pepP Aminopeptidase P II, Pseudomonas putida

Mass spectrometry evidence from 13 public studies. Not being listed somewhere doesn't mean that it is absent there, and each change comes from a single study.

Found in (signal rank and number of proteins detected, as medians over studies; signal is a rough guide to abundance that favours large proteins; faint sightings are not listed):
• cultured cells: #980 of 2000 (13 studies, middle half 890 to 1100)

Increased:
• acetate vs glucose as carbon source — Pseudomonas putida KT2440 wild-type strain cultures — 2.2x (n=3)
• CRISPRi PP_0812+PP_0813+PP_0814 vs control strain — Pseudomonas putida KT2440 CRISPRi strains engineered for isoprenol production — 2.1x (n=3)

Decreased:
• 1 g/L isoprenol vs glucose — Pseudomonas putida KT2440 wild-type cells carrying plasmid pTE518 — 2.5x (n=2)
• CRISPRi PP_0812+PP_2136 vs control strain — Pseudomonas putida KT2440 CRISPRi strains engineered for isoprenol production — 1.7x (n=3)